# Homo sapiens TFPT – TCF3 fusion partner

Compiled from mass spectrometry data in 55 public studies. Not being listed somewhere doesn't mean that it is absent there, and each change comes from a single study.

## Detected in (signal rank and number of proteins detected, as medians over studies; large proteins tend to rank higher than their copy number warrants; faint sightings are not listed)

- trophectoderm-like cells: no. 1400 of 8600 (1 study)
- Kasumi-1 cells: no. 2000 of 3000 (1 study)
- IMR-90 cells: no. 3300 of 8100 (1 study)
- A375 cells: no. 3800 of 7400 (2 studies, 2300 to 5200)
- SW480 cells: no. 4200 of 8500 (1 study)
- DKFZ-BT40 cells: no. 3700 of 5600 (1 study)
- MCF7 cells: no. 4900 of 8900 (1 study)
- DKFZ-BT66 cells: no. 4000 of 5700 (1 study)
- HEK293T cells: no. 4500 of 7200 (4 studies, 3100 to 6300)
- CD4+ T cells: no. 4800 of 7700 (2 studies, 4700 to 4900)
- cancer cell lines: no. 4800 of 7300 (1 study)
- A549 cells (Homo sapiens with Influenza A virus): no. 5400 of 8800 (2 studies, 5000 to 5700)
- leukemic stem/progenitor cells: no. 5300 of 7800 (1 study)
- PSN1 cells: no. 5700 of 8900 (1 study)
- MDA-MB-468 cells: no. 6300 of 11000 (1 study)
- lymphoma cell lines: no. 5900 of 9100 (1 study)
- HT-1080 cells: no. 5700 of 8500 (2 studies, 5400 to 6000)
- HMy2.C1R cells: no. 5400 of 7700 (1 study)
- PANC-1 cells: no. 5700 of 8500 (2 studies)
- mobilized peripheral blood CD34+ cells: no. 5700 of 8300 (1 study)
- PC-3 cells: no. 5900 of 9000 (1 study)
- SK-MEL-28 cells: no. 6500 of 11000 (1 study)
- LNCaP cells: no. 5900 of 8800 (1 study)
- iPSC-derived cardiomyocytes: no. 6600 of 11000 (1 study)
- A549 cells: no. 6100 of 9400 (2 studies, 6000 to 6300)
- Huh7 cells: no. 6600 of 10000 (2 studies, 6300 to 6900)
- 1321N1 cells: no. 7100 of 11000 (1 study)
- HCT116 cells: no. 7400 of 11000 (1 study)

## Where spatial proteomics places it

- nucleus: U2OS cells, NCI-H1568 cells, NCI-H1975 cells, NCI-H2009 cells, NCI-H727 cells, HEK293 cells

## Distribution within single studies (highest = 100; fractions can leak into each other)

- haematopoietic and lymphoid cancer cell lines 100, upper aerodigestive tract cancer cell lines 82, autonomic ganglia cancer cell lines 75, urinary tract cancer cells 72, down to thyroid cancer cells 33
- MDA-MB-157 cells 100, MCF7 cells 69, CAL-51 cells 68, HCC1419 cells 66, down to HCC38 cells 56
- fractions of neural stem cells: nucleus 100, whole 30, cytosol 17

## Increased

- TGS1 knockdown vs control shRNA [human acute myeloid leukaemia cells]: 1.5-fold (n=3)
- chronic heat stress 39 °C for 1 day vs 37 °C, wild type [human HEK293T cells]: 1.6-fold (n=3)
- elesclomol with CuCl2 vs vehicle (DMSO) [human HT-1080 fibrosarcoma cells]: 1.6-fold (n=3)
- 8 uM Bortezomib (4 h) vs untreated, proliferative cells [human IMR90 lung fibroblasts]: 1.9-fold (n=4)
- 8 uM Bortezomib (4 h) vs untreated, senescent cells [human IMR90 lung fibroblasts]: 1.6-fold (n=4)
- WEHI-092 (6 h) vs DMSO [human MDA-MB-231 breast cancer cells]: 1.7-fold (n=5)

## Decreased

- bleomycin (60 ug/mL, 72 h) vs DMSO control [human A549 lung adenocarcinoma cells]: 1.9-fold (n=5)
- 14 days on 2D polystyrene vs day 0 [CD34-positive hematopoietic stem cells from mobilized peripheral blood of healthy donors, expanded in vitro]: 2.2-fold (n=4)
- 14 days on 3D PDMS scaffolds vs day 0 [CD34-positive hematopoietic stem cells from mobilized peripheral blood of healthy donors, expanded in vitro]: 2.7-fold (n=4)
- serum starvation (0.01% FBS, 1 day) vs complete medium [proliferative early-passage human IMR90 lung fibroblasts]: 1.8-fold (n=3)
- iPSC-derived endothelial cells (day 21) vs undifferentiated iPSCs [human iPSC-derived endothelial cells vs human induced pluripotent stem cells]: 4.7-fold (n=3)
- day 10 of neuronal differentiation vs undifferentiated iPSCs [human KOLF2.1J iPSCs differentiated into neurons in culture]: 2-fold (n=5)
- day 14 of neuronal differentiation vs undifferentiated iPSCs [human KOLF2.1J iPSCs differentiated into neurons in culture]: 2.3-fold (n=5)
- RMC-7977 (168 h) vs DMSO [human PANC-1 pancreatic cancer cells]: 1.6-fold (n=3)
- day 3 vs day 0 of neuronal induction, 2D culture [human ReNcell neural stem cells differentiated into neurons]: 1.5-fold (n=2)
- day 8 vs day 0 of neuronal induction, 2D culture [human ReNcell neural stem cells differentiated into neurons]: 1.6-fold (n=2)
- day 18 vs day 0 of neuronal induction, 2D culture [human ReNcell neural stem cells differentiated into neurons]: 1.8-fold (n=2)
- day 18 vs day 0 of neuronal induction, 3D culture [human ReNcell neural stem cells differentiated into neurons]: 1.5-fold (n=2)

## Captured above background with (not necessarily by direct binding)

- guanidine-extracted ECM-enriched fraction vs tissue lysis buffer soluble fraction [engineered vascular tissues (fibrin-based 3D hydrogels) from primary human aortic smooth muscle cells, deglycosylated]: 6-fold (n=7)
- INTS13 C-terminal deletion pull-down vs GFP control, heat stress [tandem affinity purifications from human HEK Flp-In cells]: quantified only in INTS13 heat (n=4)
- VPS72 antibody IP vs GFP antibody IP [native mononucleosome chromatin immunoprecipitates from human HEK293T cells]: quantified only in VPS72 IP (n=2)
- CXXC1 pull-down vs IgG control [anti-IgG, anti-CXXC1 and anti-SETD1 immunoprecipitations from human multiple myeloma cells]: quantified only in CXXC1 IP (n=4)

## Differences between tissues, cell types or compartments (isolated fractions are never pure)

- nucleus vs cytosol, resting cells [Homo sapiens CD4+ T cells]: 4.8-fold higher (n=3)
- nucleus vs whole cell input [human neural stem cells]: 3.3-fold higher (n=4)
- nucleus vs cytosol [human neural stem cells]: 5.9-fold higher (n=4)

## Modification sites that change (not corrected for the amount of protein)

- S167 phosphorylation (P0C1Z6): cisplatin for 24 h vs untreated, V5 control cells [human OVCAR5 ovarian cancer cells]: quantified only in V5 untreated (n=4)
- S167 phosphorylation (P0C1Z6): cisplatin for 24 h vs untreated, V5-CT45 cells [human OVCAR5 ovarian cancer cells]: 8.1-fold lower (n=4)
- S180 phosphorylation (P0C1Z6): Salmonella infection (30 min) vs uninfected [human HCT116 cells]: 1.8-fold lower (n=3)
- S180 phosphorylation (P0C1Z6): activation for 6 h vs unstimulated [human Jurkat T cells]: 2.5-fold higher (n=3)
- S180 phosphorylation (P0C1Z6): cisplatin for 24 h vs untreated, V5-CT45 cells [human OVCAR5 ovarian cancer cells]: 1.7-fold higher (n=4)
- S180 phosphorylation (P0C1Z6): 2 µM rosiglitazone vs solvent control [differentiated human SGBS adipocytes at day 12]: 1.6-fold higher (n=4)
- S180 phosphorylation (P0C1Z6): LB-100 (4 µM, 12 h) vs untreated [human SW-480 colorectal adenocarcinoma cells]: 2-fold lower (n=4)
- S249 phosphorylation (P0C1Z6): 10% serum (10 min) vs untreated [human DLD-1 cells]: 1.6-fold lower (n=4)
- S249 and/or S252 phosphorylation (P0C1Z6): LB-100 (4 µM, 12 h) vs untreated [human SW-480 colorectal adenocarcinoma cells]: 2-fold lower (n=4)
- S252 phosphorylation (P0C1Z6): DYRK1B-SFB overexpression (doxycycline, 36 h) vs DYRK1B control line [human RPE1 epithelial cells]: 7-fold lower (n=2)